Title: At3g63000 NPL4-like protein 1, Arabidopsis thaliana

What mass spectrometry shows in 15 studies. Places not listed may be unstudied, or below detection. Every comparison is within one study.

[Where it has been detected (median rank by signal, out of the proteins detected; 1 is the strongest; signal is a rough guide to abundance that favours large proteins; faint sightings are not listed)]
cell suspension culture	#1400 of 4800 (1 study)
seed	#3100 of 7800 (1 study)
leaf	#2400 of 4300 (1 study)
whole plant	#3100 of 6500 (3 studies, 2600 to 3800)
seedling	#3300 of 5800 (5 studies, 1400 to 4300)
root	#4200 of 7600 (3 studies, 3300 to 4900)

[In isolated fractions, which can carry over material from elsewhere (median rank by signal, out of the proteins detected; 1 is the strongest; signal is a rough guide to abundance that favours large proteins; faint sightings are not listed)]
cell suspension culture, soluble fraction	#1200 of 6000 (1 study)

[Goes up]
nitrogen starvation vs control with nitrogen [Arabidopsis thaliana Col-0 plants]: 1.6-fold (n=4)
nitrogen starvation vs control with nitrogen, in atg5 knockout [Arabidopsis thaliana plants]: 3.3-fold (n=4)
nitrogen starvation vs control with nitrogen, in atg7 knockout [Arabidopsis thaliana plants]: 1.7-fold (n=4)
nitrogen starvation vs control with nitrogen, in atg8 nine-gene mutant [Arabidopsis thaliana plants]: 2.6-fold (n=4)

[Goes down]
72 h white light vs 0 h (etiolated) [whole seedlings of Arabidopsis thaliana Col-0 grown 3 days in the dark]: 1.9-fold (n=3)
96 h white light vs 0 h (etiolated) [whole seedlings of Arabidopsis thaliana Col-0 grown 3 days in the dark]: 1.9-fold (n=3)